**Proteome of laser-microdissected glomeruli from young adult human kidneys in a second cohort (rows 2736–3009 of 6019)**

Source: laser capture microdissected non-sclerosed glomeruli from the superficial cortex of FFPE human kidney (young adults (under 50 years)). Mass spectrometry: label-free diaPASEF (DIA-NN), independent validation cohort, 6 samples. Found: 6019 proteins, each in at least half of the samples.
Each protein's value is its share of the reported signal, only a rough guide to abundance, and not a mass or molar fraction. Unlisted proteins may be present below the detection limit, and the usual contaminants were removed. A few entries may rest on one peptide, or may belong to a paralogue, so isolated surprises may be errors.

| rank | gene name | name | share (ppm) | found in |
| --- | --- | --- | --- | --- |
| 2736 | LTBP4 | Latent-transforming growth factor beta-binding protein 4 | 46 | 6/6 |
| 2737 | FYCO1 | FYVE and coiled-coil domain-containing protein 1 | 46 | 6/6 |
| 2738 | KANK1 | KN motif and ankyrin repeat domain-containing protein 1 | 46 | 6/6 |
| 2739 | EMC6 | ER membrane protein complex subunit 6 | 46 | 5/6 |
| 2740 | SMARCE1 | SWI/SNF-related matrix-associated actin-dependent regulator of chromatin subfamily E member 1 | 46 | 6/6 |
| 2741 | PRPF31 | U4/U6 small nuclear ribonucleoprotein Prp31 | 46 | 6/6 |
| 2742 | PTGR2 | Prostaglandin reductase 2 | 46 | 6/6 |
| 2743 | NUP107 | Nuclear pore complex protein Nup107 | 46 | 6/6 |
| 2744 | SHROOM2 | Protein Shroom2 | 45 | 6/6 |
| 2745 | MAPK9 | Mitogen-activated protein kinase 9 | 45 | 6/6 |
| 2746 | RCN2 | Reticulocalbin-2 | 45 | 6/6 |
| 2747 | PRRC2A | Protein PRRC2A | 45 | 6/6 |
| 2748 | AKT2 | RAC-beta serine/threonine-protein kinase | 45 | 6/6 |
| 2749 | DPP6 | A-type potassium channel modulatory protein DPP6 | 45 | 6/6 |
| 2750 | MEMO1 | Protein MEMO1 | 45 | 6/6 |
| 2751 | OGN | Mimecan | 45 | 6/6 |
| 2752 | ARHGEF18 | Rho guanine nucleotide exchange factor 18 | 45 | 6/6 |
| 2753 | NRAS | GTPase NRas | 45 | 6/6 |
| 2754 | VEGFA | Vascular endothelial growth factor A, long form | 45 | 6/6 |
| 2755 | MIOX | Inositol oxygenase | 45 | 6/6 |
| 2756 | PPP6R2 | Serine/threonine-protein phosphatase 6 regulatory subunit 2 | 45 | 6/6 |
| 2757 | TRAPPC9 | Trafficking protein particle complex subunit 9 | 45 | 6/6 |
| 2758 | SUMF2 | Inactive C-alpha-formylglycine-generating enzyme 2 | 45 | 6/6 |
| 2759 | TOP1 | DNA topoisomerase 1 | 45 | 6/6 |
| 2760 | SURF4 | Surfeit locus protein 4 | 45 | 6/6 |
| 2761 | LRCH4 | Leucine-rich repeat and calponin homology domain-containing protein 4 | 45 | 6/6 |
| 2762 | AIMP1 | Aminoacyl tRNA synthase complex-interacting multifunctional protein 1 | 45 | 6/6 |
| 2763 | ARHGAP45 | Rho GTPase-activating protein 45 | 45 | 6/6 |
| 2764 | BORCS6 | BLOC-1-related complex subunit 6 | 45 | 6/6 |
| 2765 | AP1S3 | AP-1 complex subunit sigma-3 | 45 | 6/6 |
| 2766 | PDPR | Pyruvate dehydrogenase phosphatase regulatory subunit, mitochondrial | 45 | 6/6 |
| 2767 | FIP1L1 | Pre-mRNA 3'-end-processing factor FIP1 | 45 | 6/6 |
| 2768 | DSP | Desmoplakin | 45 | 6/6 |
| 2769 | BCLAF1 | Bcl-2-associated transcription factor 1 | 45 | 6/6 |
| 2770 | GLB1 | Beta-galactosidase | 45 | 6/6 |
| 2771 | CCDC47 | PAT complex subunit CCDC47 | 45 | 6/6 |
| 2772 | MAP2K2 | Dual specificity mitogen-activated protein kinase kinase 2 | 45 | 6/6 |
| 2773 | CLDN5 | Claudin-5 | 45 | 5/6 |
| 2774 | KIF2A | Kinesin-like protein KIF2A | 45 | 6/6 |
| 2775 | RDH14 | Retinol dehydrogenase 14 | 44 | 6/6 |
| 2776 | PRRC2C | Protein PRRC2C | 44 | 6/6 |
| 2777 | ACSM3 | Acyl-coenzyme A synthetase ACSM3, mitochondrial | 44 | 6/6 |
| 2778 | GLYR1 | Cytokine-like nuclear factor N-PAC | 44 | 6/6 |
| 2779 | SNCG | Gamma-synuclein | 44 | 6/6 |
| 2780 | ERC1 | ELKS/Rab6-interacting/CAST family member 1 | 44 | 6/6 |
| 2781 | DDX21 | Nucleolar RNA helicase 2 | 44 | 6/6 |
| 2782 | TXLNA | Alpha-taxilin | 44 | 6/6 |
| 2783 | GALT | Galactose-1-phosphate uridylyltransferase | 44 | 6/6 |
| 2784 | COA6 | Cytochrome c oxidase assembly factor 6 homolog | 44 | 6/6 |
| 2785 | NUP88 | Nuclear pore complex protein Nup88 | 44 | 6/6 |
| 2786 | PLCB3 | 1-phosphatidylinositol 4,5-bisphosphate phosphodiesterase beta-3 | 44 | 6/6 |
| 2787 | DDX46 | Probable ATP-dependent RNA helicase DDX46 | 44 | 6/6 |
| 2788 | B4GAT1 | Beta-1,4-glucuronyltransferase 1 | 44 | 6/6 |
| 2789 | C1S | Complement C1s subcomponent | 44 | 6/6 |
| 2790 | PPIL1 | Peptidyl-prolyl cis-trans isomerase-like 1 | 44 | 6/6 |
| 2791 | TRAM1 | Translocating chain-associated membrane protein 1 | 44 | 6/6 |
| 2792 | BLOC1S2 | Biogenesis of lysosome-related organelles complex 1 subunit 2 | 44 | 5/6 |
| 2793 | CLEC14A | C-type lectin domain family 14 member A | 44 | 6/6 |
| 2794 | PNPLA6 | Patatin-like phospholipase domain-containing protein 6 | 44 | 6/6 |
| 2795 | CIAO2B | Cytosolic iron-sulfur assembly component 2B | 44 | 6/6 |
| 2796 | KHDRBS3 | KH domain-containing, RNA-binding, signal transduction-associated protein 3 | 44 | 6/6 |
| 2797 | PALD1 | Paladin | 44 | 6/6 |
| 2798 | PTPRG | Receptor-type tyrosine-protein phosphatase gamma | 44 | 6/6 |
| 2799 | GPRIN3 | G protein-regulated inducer of neurite outgrowth 3 | 44 | 6/6 |
| 2800 | NT5C2 | Cytosolic purine 5'-nucleotidase | 44 | 6/6 |
| 2801 | NADK2 | NAD kinase 2, mitochondrial | 44 | 6/6 |
| 2802 | IKBIP | Inhibitor of nuclear factor kappa-B kinase-interacting protein | 44 | 6/6 |
| 2803 | IFIT1 | Antiviral innate immune response effector IFIT1 | 44 | 6/6 |
| 2804 | MX1 | Interferon-induced GTP-binding protein Mx1 | 44 | 6/6 |
| 2805 | TMED5 | Transmembrane emp24 domain-containing protein 5 | 44 | 6/6 |
| 2806 | ARL15 | ADP-ribosylation factor-like protein 15 | 44 | 6/6 |
| 2807 | SNRPGP15 | Putative small nuclear ribonucleoprotein G-like protein 15 | 44 | 6/6 |
| 2808 | GNB4 | Guanine nucleotide-binding protein subunit beta-4 | 44 | 6/6 |
| 2809 | PFAS | Phosphoribosylformylglycinamidine synthase | 44 | 6/6 |
| 2810 | DCN | Decorin | 43 | 6/6 |
| 2811 | REPS1 | RalBP1-associated Eps domain-containing protein 1 | 43 | 6/6 |
| 2812 | ENTPD5 | Nucleoside diphosphate phosphatase ENTPD5 | 43 | 6/6 |
| 2813 | EIF2B4 | Translation initiation factor eIF2B subunit delta | 43 | 6/6 |
| 2814 | IGKV1-5 | Immunoglobulin kappa variable 1-5 | 43 | 6/6 |
| 2815 | GTF2F2 | General transcription factor IIF subunit 2 | 43 | 6/6 |
| 2816 | MRPL58 | Large ribosomal subunit protein mL62 | 43 | 6/6 |
| 2817 | CC2D1A | Coiled-coil and C2 domain-containing protein 1A | 43 | 6/6 |
| 2818 | NT5DC2 | 5'-nucleotidase domain-containing protein 2 | 43 | 6/6 |
| 2819 | SPRYD4 | SPRY domain-containing protein 4 | 43 | 6/6 |
| 2820 | IK | Protein Red | 43 | 6/6 |
| 2821 | RRAGA | Ras-related GTP-binding protein A | 43 | 6/6 |
| 2822 | PPP2R5A | Serine/threonine-protein phosphatase 2A 56 kDa regulatory subunit alpha isoform | 43 | 6/6 |
| 2823 | SRSF5 | Serine/arginine-rich splicing factor 5 | 43 | 6/6 |
| 2824 | PYCARD | Apoptosis-associated speck-like protein containing a CARD | 43 | 6/6 |
| 2825 | RANBP2 | E3 SUMO-protein ligase RanBP2 | 43 | 6/6 |
| 2826 | NBEA | Neurobeachin | 43 | 6/6 |
| 2827 | TMEM63A | Mechanosensitive cation channel TMEM63A | 43 | 6/6 |
| 2828 | TPBG | Trophoblast glycoprotein | 43 | 6/6 |
| 2829 | RPL39 | Large ribosomal subunit protein eL39 | 43 | 6/6 |
| 2830 | PIK3CB | Phosphatidylinositol 4,5-bisphosphate 3-kinase catalytic subunit beta isoform | 43 | 6/6 |
| 2831 | ZC3HC1 | Zinc finger C3HC-type protein 1 | 43 | 6/6 |
| 2832 | CRAT | Carnitine O-acetyltransferase | 43 | 6/6 |
| 2833 | TTC1 | Tetratricopeptide repeat protein 1 | 43 | 6/6 |
| 2834 | IL16 | Pro-interleukin-16 | 43 | 6/6 |
| 2835 | FAM201A | Protein FAM201A | 43 | 6/6 |
| 2836 | GMPPA | Mannose-1-phosphate guanylyltransferase regulatory subunit alpha | 43 | 6/6 |
| 2837 | MAP2K3 | Dual specificity mitogen-activated protein kinase kinase 3 | 43 | 6/6 |
| 2838 | TM9SF3 | Transmembrane 9 superfamily member 3 | 43 | 6/6 |
| 2839 | ALCAM | CD166 antigen | 43 | 6/6 |
| 2840 | COPS7A | COP9 signalosome complex subunit 7a | 43 | 6/6 |
| 2841 | MOCS2 | Molybdopterin synthase sulfur carrier subunit | 43 | 6/6 |
| 2842 | TOMM34 | Mitochondrial import receptor subunit TOM34 | 43 | 6/6 |
| 2843 | MMS19 | MMS19 nucleotide excision repair protein homolog | 43 | 6/6 |
| 2844 | ANG | Angiogenin | 43 | 6/6 |
| 2845 | ERG | Transcriptional regulator ERG | 43 | 6/6 |
| 2846 | CD2BP2 | CD2 antigen cytoplasmic tail-binding protein 2 | 43 | 6/6 |
| 2847 | ARHGEF40 | Rho guanine nucleotide exchange factor 40 | 43 | 6/6 |
| 2848 | ACOX2 | Peroxisomal acyl-coenzyme A oxidase 2 | 43 | 6/6 |
| 2849 | LSM4 | U6 snRNA-associated Sm-like protein LSm4 | 43 | 6/6 |
| 2850 | TCOF1 | Treacle protein | 43 | 6/6 |
| 2851 | NUP54 | Nucleoporin p54 | 43 | 6/6 |
| 2852 | EIF5B | Eukaryotic translation initiation factor 5B | 42 | 6/6 |
| 2853 | GJA3 | Gap junction alpha-3 protein | 42 | 6/6 |
| 2854 | PTPN12 | Tyrosine-protein phosphatase non-receptor type 12 | 42 | 6/6 |
| 2855 | NPEPL1 | Probable aminopeptidase NPEPL1 | 42 | 6/6 |
| 2856 | IGFBP4 | Insulin-like growth factor-binding protein 4 | 42 | 6/6 |
| 2857 | ATP1B3 | Sodium/potassium-transporting ATPase subunit beta-3 | 42 | 6/6 |
| 2858 | CDK6 | Cyclin-dependent kinase 6 | 42 | 6/6 |
| 2859 | RAP2A | Ras-related protein Rap-2a | 42 | 6/6 |
| 2860 | CDH1 | Cadherin-1 | 42 | 6/6 |
| 2861 | FGD5 | FYVE, RhoGEF and PH domain-containing protein 5 | 42 | 6/6 |
| 2862 | ACYP1 | Acylphosphatase-1 | 42 | 6/6 |
| 2863 | STARD7 | StAR-related lipid transfer protein 7, mitochondrial | 42 | 6/6 |
| 2864 | PDE3A | cGMP-inhibited 3',5'-cyclic phosphodiesterase 3A | 42 | 6/6 |
| 2865 | TMEM128 | Transmembrane protein 128 | 42 | 6/6 |
| 2866 | ARMC1 | Armadillo repeat-containing protein 1 | 42 | 6/6 |
| 2867 | VIL1 | Villin-1 | 42 | 6/6 |
| 2868 | WDR37 | WD repeat-containing protein 37 | 42 | 6/6 |
| 2869 | RDH11 | Retinol dehydrogenase 11 | 42 | 6/6 |
| 2870 | TSC22D4 | TSC22 domain family protein 4 | 42 | 6/6 |
| 2871 | AGO2 | Protein argonaute-2 | 42 | 6/6 |
| 2872 | OGDHL | 2-oxoglutarate dehydrogenase-like, mitochondrial | 42 | 6/6 |
| 2873 | RIGI | Antiviral innate immune response receptor RIG-I | 42 | 6/6 |
| 2874 | LRRC40 | Leucine-rich repeat-containing protein 40 | 42 | 6/6 |
| 2875 | RHPN1 | Rhophilin-1 | 42 | 6/6 |
| 2876 | DNAJB2 | DnaJ homolog subfamily B member 2 | 42 | 6/6 |
| 2877 | EXOSC4 | Exosome complex component RRP41 | 42 | 6/6 |
| 2878 | PACSIN3 | Protein kinase C and casein kinase substrate in neurons protein 3 | 42 | 6/6 |
| 2879 | CDKN2AIP | CDKN2A-interacting protein | 42 | 6/6 |
| 2880 | SDC2 | Syndecan-2 | 42 | 6/6 |
| 2881 | OGFR | Opioid growth factor receptor | 42 | 6/6 |
| 2882 | FOXK1 | Forkhead box protein K1 | 42 | 6/6 |
| 2883 | TBC1D5 | TBC1 domain family member 5 | 42 | 6/6 |
| 2884 | EIF2A | Eukaryotic translation initiation factor 2A | 42 | 6/6 |
| 2885 | H6PD | GDH/6PGL endoplasmic bifunctional protein | 42 | 6/6 |
| 2886 | TMEM266 | Transmembrane protein 266 | 42 | 6/6 |
| 2887 | UBE2G1 | Ubiquitin-conjugating enzyme E2 G1 | 42 | 6/6 |
| 2888 | CDH16 | Cadherin-16 | 42 | 6/6 |
| 2889 | TRAPPC5 | Trafficking protein particle complex subunit 5 | 42 | 6/6 |
| 2890 | FLYWCH2 | FLYWCH family member 2 | 42 | 6/6 |
| 2891 | GOLGA4 | Golgin subfamily A member 4 | 42 | 6/6 |
| 2892 | BCKDHA | 2-oxoisovalerate dehydrogenase subunit alpha, mitochondrial | 42 | 6/6 |
| 2893 | SON | Protein SON | 41 | 6/6 |
| 2894 | TMEM126A | Transmembrane protein 126A | 41 | 6/6 |
| 2895 | DNAJB1 | DnaJ homolog subfamily B member 1 | 41 | 6/6 |
| 2896 | CFAP20 | Cilia- and flagella-associated protein 20 | 41 | 6/6 |
| 2897 | CCDC9 | Coiled-coil domain-containing protein 9 | 41 | 6/6 |
| 2898 | TIE1 | Tyrosine-protein kinase receptor Tie-1 | 41 | 4/6 |
| 2899 | DNAJB11 | DnaJ homolog subfamily B member 11 | 41 | 6/6 |
| 2900 | NDUFA11 | NADH dehydrogenase [ubiquinone] 1 alpha subcomplex subunit 11 | 41 | 6/6 |
| 2901 | NENF | Neudesin | 41 | 6/6 |
| 2902 | QSOX1 | Sulfhydryl oxidase 1 | 41 | 6/6 |
| 2903 | IFIT5 | Interferon-induced protein with tetratricopeptide repeats 5 | 41 | 6/6 |
| 2904 | LARS2 | Leucine--tRNA ligase, mitochondrial | 41 | 6/6 |
| 2905 | EXOC7 | Exocyst complex component 7 | 41 | 6/6 |
| 2906 | PLPP1 | Phospholipid phosphatase 1 | 41 | 6/6 |
| 2907 | CEMIP2 | Cell surface hyaluronidase CEMIP2 | 41 | 6/6 |
| 2908 | DOCK6 | Dedicator of cytokinesis protein 6 | 41 | 6/6 |
| 2909 | VPS37A | Vacuolar protein sorting-associated protein 37A | 41 | 6/6 |
| 2910 | STAT5B | Signal transducer and activator of transcription 5B | 41 | 6/6 |
| 2911 | PARP4 | Protein mono-ADP-ribosyltransferase PARP4 | 41 | 6/6 |
| 2912 | THTPA | Thiamine-triphosphatase | 41 | 6/6 |
| 2913 | CHMP1B | Charged multivesicular body protein 1b | 41 | 6/6 |
| 2914 | SNRNP40 | U5 small nuclear ribonucleoprotein 40 kDa protein | 41 | 6/6 |
| 2915 | DACH1 | Dachshund homolog 1 | 41 | 6/6 |
| 2916 | ARAP1 | Arf-GAP with Rho-GAP domain, ANK repeat and PH domain-containing protein 1 | 41 | 6/6 |
| 2917 | IGF2BP2 | Insulin-like growth factor 2 mRNA-binding protein 2 | 41 | 6/6 |
| 2918 | SLC22A2 | Solute carrier family 22 member 2 | 41 | 6/6 |
| 2919 | DHTKD1 | 2-oxoadipate dehydrogenase complex component E1 | 41 | 6/6 |
| 2920 | NOL3 | Nucleolar protein 3 | 41 | 6/6 |
| 2921 | CDK4 | Cyclin-dependent kinase 4 | 41 | 6/6 |
| 2922 | MMUT | Methylmalonyl-CoA mutase, mitochondrial | 41 | 6/6 |
| 2923 | MICAL3 | [F-actin]-monooxygenase MICAL3 | 41 | 6/6 |
| 2924 | FMN2 | Formin-2 | 41 | 6/6 |
| 2925 | KPNA1 | Importin subunit alpha-5 | 41 | 6/6 |
| 2926 | FCHO2 | F-BAR domain only protein 2 | 41 | 6/6 |
| 2927 | NIF3L1 | NIF3-like protein 1 | 41 | 6/6 |
| 2928 | NBN | Nibrin | 41 | 6/6 |
| 2929 | PLSCR1 | Phospholipid scramblase 1 | 41 | 6/6 |
| 2930 | UBA5 | Ubiquitin-like modifier-activating enzyme 5 | 41 | 6/6 |
| 2931 | RNF40 | E3 ubiquitin-protein ligase BRE1B | 41 | 6/6 |
| 2932 | GTF2F1 | General transcription factor IIF subunit 1 | 41 | 6/6 |
| 2933 | ARVCF | Splicing regulator ARVCF | 41 | 6/6 |
| 2934 | ACBD3 | Golgi resident protein GCP60 | 41 | 6/6 |
| 2935 | KRT7 | Keratin, type II cytoskeletal 7 | 41 | 6/6 |
| 2936 | POLR2A | DNA-directed RNA polymerase II subunit RPB1 | 41 | 6/6 |
| 2937 | CDK11B | Cyclin-dependent kinase 11B | 41 | 6/6 |
| 2938 | VWA8 | von Willebrand factor A domain-containing protein 8 | 41 | 6/6 |
| 2939 | CTIF | CBP80/20-dependent translation initiation factor | 40 | 6/6 |
| 2940 | ADPRH | ADP-ribosylhydrolase ARH1 | 40 | 6/6 |
| 2941 | FAM114A1 | Protein NOXP20 | 40 | 6/6 |
| 2942 | DCAF7 | DDB1- and CUL4-associated factor 7 | 40 | 6/6 |
| 2943 | TOM1L1 | TOM1-like protein 1 | 40 | 6/6 |
| 2944 | UBL4A | Ubiquitin-like protein 4A | 40 | 6/6 |
| 2945 | PRPS1 | Ribose-phosphate pyrophosphokinase 1 | 40 | 6/6 |
| 2946 | GCLC | Glutamate--cysteine ligase catalytic subunit | 40 | 6/6 |
| 2947 | ODR4 | Protein odr-4 homolog | 40 | 6/6 |
| 2948 | ITGA2B | Integrin alpha-IIb | 40 | 6/6 |
| 2949 | ANO10 | Anoctamin-10 | 40 | 6/6 |
| 2950 | PDZD11 | PDZ domain-containing protein 11 | 40 | 6/6 |
| 2951 | STRN | Striatin | 40 | 6/6 |
| 2952 | CYP4F2 | Cytochrome P450 4F2 | 40 | 6/6 |
| 2953 | NCLN | BOS complex subunit NCLN | 40 | 6/6 |
| 2954 | SHTN1 | Shootin-1 | 40 | 6/6 |
| 2955 | SRC | Proto-oncogene tyrosine-protein kinase Src | 40 | 6/6 |
| 2956 | TK2 | Thymidine kinase 2, mitochondrial | 40 | 6/6 |
| 2957 | IGKV1-17 | Immunoglobulin kappa variable 1-17 | 40 | 6/6 |
| 2958 | HEXA | Beta-hexosaminidase subunit alpha | 40 | 6/6 |
| 2959 | PDP1 | [Pyruvate dehydrogenase [acetyl-transferring]]-phosphatase 1, mitochondrial | 40 | 6/6 |
| 2960 | SNAP29 | Synaptosomal-associated protein 29 | 40 | 6/6 |
| 2961 | TFAM | Transcription factor A, mitochondrial | 40 | 6/6 |
| 2962 | RAB11FIP1 | Rab11 family-interacting protein 1 | 40 | 6/6 |
| 2963 | TSNAX | Translin-associated protein X | 40 | 6/6 |
| 2964 | GIT2 | ARF GTPase-activating protein GIT2 | 40 | 6/6 |
| 2965 | AGK | Acylglycerol kinase, mitochondrial | 40 | 6/6 |
| 2966 | RBM10 | RNA-binding protein 10 | 40 | 6/6 |
| 2967 | NFU1 | NFU1 iron-sulfur cluster scaffold homolog, mitochondrial | 40 | 6/6 |
| 2968 | CFP | Properdin | 40 | 6/6 |
| 2969 | PLCG1 | 1-phosphatidylinositol 4,5-bisphosphate phosphodiesterase gamma-1 | 40 | 6/6 |
| 2970 | PPIH | Peptidyl-prolyl cis-trans isomerase H | 40 | 6/6 |
| 2971 | NEXN | Nexilin | 40 | 6/6 |
| 2972 | BCR | Breakpoint cluster region protein | 40 | 6/6 |
| 2973 | NFS1 | Cysteine desulfurase | 40 | 6/6 |
| 2974 | ATP6V1B1 | V-type proton ATPase subunit B, kidney isoform | 40 | 6/6 |
| 2975 | NFKB1 | Nuclear factor NF-kappa-B p105 subunit | 40 | 6/6 |
| 2976 | COMT | Catechol O-methyltransferase | 40 | 6/6 |
| 2977 | VPS52 | Vacuolar protein sorting-associated protein 52 homolog | 40 | 6/6 |
| 2978 | GGA2 | ADP-ribosylation factor-binding protein GGA2 | 40 | 6/6 |
| 2979 | FCN3 | Ficolin-3 | 40 | 6/6 |
| 2980 | DHODH | Dihydroorotate dehydrogenase (quinone), mitochondrial | 40 | 6/6 |
| 2981 | AKT1 | RAC-alpha serine/threonine-protein kinase | 40 | 6/6 |
| 2982 | NDUFA7 | NADH dehydrogenase [ubiquinone] 1 alpha subcomplex subunit 7 | 40 | 6/6 |
| 2983 | CPOX | Oxygen-dependent coproporphyrinogen-III oxidase, mitochondrial | 40 | 6/6 |
| 2984 | MRPS22 | Small ribosomal subunit protein mS22 | 40 | 6/6 |
| 2985 | SYNJ2BP | Synaptojanin-2-binding protein | 40 | 6/6 |
| 2986 | DNAJA3 | DnaJ homolog subfamily A member 3, mitochondrial | 40 | 6/6 |
| 2987 | PRXL2A | Peroxiredoxin-like 2A | 40 | 6/6 |
| 2988 | VPS39 | Vam6/Vps39-like protein | 39 | 6/6 |
| 2989 | HLA-DQB1 | HLA class II histocompatibility antigen, DQ beta 1 chain | 39 | 6/6 |
| 2990 | RAD50 | DNA repair protein RAD50 | 39 | 6/6 |
| 2991 | EIF2B5 | Translation initiation factor eIF2B subunit epsilon | 39 | 6/6 |
| 2992 | BZW1 | eIF5-mimic protein 2 | 39 | 6/6 |
| 2993 | APOA5 | Apolipoprotein A-V | 39 | 6/6 |
| 2994 | AGPAT1 | 1-acyl-sn-glycerol-3-phosphate acyltransferase alpha | 39 | 6/6 |
| 2995 | ARIH1 | E3 ubiquitin-protein ligase ARIH1 | 39 | 6/6 |
| 2996 | POLR2E | DNA-directed RNA polymerases I, II, and III subunit RPABC1 | 39 | 6/6 |
| 2997 | HMGN5 | High mobility group nucleosome-binding domain-containing protein 5 | 39 | 6/6 |
| 2998 | FDX1 | Adrenodoxin, mitochondrial | 39 | 6/6 |
| 2999 | STAM2 | Signal transducing adapter molecule 2 | 39 | 6/6 |
| 3000 | RASA3 | Ras GTPase-activating protein 3 | 39 | 4/6 |
| 3001 | LRPAP1 | Alpha-2-macroglobulin receptor-associated protein | 39 | 6/6 |
| 3002 | RER1 | Protein RER1 | 39 | 6/6 |
| 3003 | MCU | Calcium uniporter protein, mitochondrial | 39 | 6/6 |
| 3004 | POGZ | Pogo transposable element with ZNF domain | 39 | 6/6 |
| 3005 | PVALB | Parvalbumin alpha | 39 | 6/6 |
| 3006 | CD248 | Endosialin | 39 | 6/6 |
| 3007 | PRKCI | Protein kinase C iota type | 39 | 6/6 |
| 3008 | BNIP1 | Vesicle transport protein SEC20 | 39 | 6/6 |
| 3009 | TMPPE | Transmembrane protein with metallophosphoesterase domain | 39 | 6/6 |